Gallus gallus WDR70 – WD repeat-containing protein 70

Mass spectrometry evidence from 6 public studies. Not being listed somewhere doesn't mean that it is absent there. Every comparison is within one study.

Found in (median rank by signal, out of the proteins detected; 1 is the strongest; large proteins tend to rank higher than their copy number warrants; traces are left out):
  bursa of Fabricius (Gallus gallus with Reticuloendotheliosis virus) — rank 1000 of 5600 (1 study)
  chondrogenic micromass culture — rank 2200 of 5900 (1 study)
  DT40 cells — rank 3000 of 6100 (1 study)
  midbrain — rank 3000 of 5800 (1 study)
  brain — rank 3400 of 6300 (1 study)

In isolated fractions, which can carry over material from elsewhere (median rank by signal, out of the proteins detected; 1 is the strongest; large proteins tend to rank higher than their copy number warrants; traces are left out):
  DT40 cells, chromatin — rank 1000 of 4200 (1 study)